Pre-mRNA-splicing factor SLU7-B (SMP2), Arabidopsis thaliana

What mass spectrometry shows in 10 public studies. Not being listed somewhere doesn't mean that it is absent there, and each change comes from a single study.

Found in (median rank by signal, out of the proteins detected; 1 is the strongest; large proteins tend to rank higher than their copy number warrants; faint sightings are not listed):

seedling  #2700 of 6300 (2 studies, 1100 to 4300)
root  #3000 of 6100 (2 studies, 670 to 5200)
whole plant  #5800 of 10000 (1 study)

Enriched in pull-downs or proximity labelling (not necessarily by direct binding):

streptavidin pull-downs from biotin-treated 7-day-old Arabidopsis thaliana seedlings; GBPL3-TurboID-3HA pull-down vs wild-type control pull-down: quantified only in GBPL3 bait (n=2)
streptavidin pull-downs from 10-day-old Arabidopsis thaliana seedlings; ACINUS-TurboID vs TurboID-YFP control: 17-fold (n=3)
streptavidin pull-downs from 10-day-old Arabidopsis thaliana seedlings; ACINUSΔRSB-TurboID vs TurboID-YFP control: 5-fold (n=3)
streptavidin pull-downs from 10-day-old Arabidopsis thaliana seedlings; PININ-TurboID vs TurboID-YFP control: 140-fold (n=3)
streptavidin pull-downs from 10-day-old Arabidopsis thaliana seedlings; SR45-TurboID vs TurboID-YFP control: 45-fold (n=3)
streptavidin pull-downs from one-week-old Arabidopsis thaliana seedlings; CRWN3-TurboID pull-down vs wild-type control: quantified only in CRWN3 bait (n=3)
anti-GFP pull-downs from nucleus-enriched extracts of 10-day-old Arabidopsis thaliana seedlings; ACINUS-VENUS-TurboID pull-down vs YFP-TurboID control pull-down: quantified only in ACINUS bait (n=3)
streptavidin pull-downs from biotin-treated Arabidopsis thaliana seedlings expressing TurboID fusions; ACINUS ΔRSB-TurboID pull-down vs YFP-TurboID control: 3.4-fold (n=3)
streptavidin pull-downs from biotin-treated Arabidopsis thaliana seedlings expressing TurboID fusions; RSB-TurboID pull-down vs YFP-TurboID control: 8.4-fold (n=3)